# MRPS9 (28S ribosomal protein S9, mitochondrial), Sus scrofa

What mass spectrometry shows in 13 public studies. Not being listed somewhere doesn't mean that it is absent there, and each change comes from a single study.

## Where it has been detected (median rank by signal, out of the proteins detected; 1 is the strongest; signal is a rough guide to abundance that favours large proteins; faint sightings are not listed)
• anterior pituitary cells	rank 520 of 6400 (1 study)
• heart left ventricle	rank 1100 of 3500 (1 study)
• pancreatic ductal organoids	rank 1900 of 8300 (1 study)
• left ventricle	rank 1900 of 5000 (1 study)
• cecum	rank 1700 of 3500 (1 study)
• granulosa cells	rank 1600 of 3100 (1 study)
• proximal colon	rank 1700 of 3500 (1 study)
• right ventricle	rank 2000 of 5000 (1 study)
• distal colon	rank 1600 of 3200 (1 study)
• heart	rank 1500 of 2400 (1 study)
• liver	rank 2400 of 5600 (1 study)
• skeletal muscle	rank 1800 of 3000 (1 study)
• stomach fundus	rank 1700 of 2400 (1 study)
• right atrium	rank 2500 of 5200 (1 study)
• left atrium	rank 2600 of 5200 (1 study)
• ileum	rank 2100 of 3300 (1 study)
• duodenum	rank 2200 of 3500 (1 study)
• kidney	rank 2200 of 3300 (1 study)
• jejunum	rank 2400 of 3500 (1 study)
• pancreas	rank 3300 of 6500 (2 studies, 2600 to 3900)
• longissimus dorsi muscle	rank 3100 of 5100 (1 study)

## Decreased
• 6 months vs 0 months old, small-body Lijiang pigs, in longissimus dorsi muscle of small-body Lijiang pigs: 2.2x (n=3)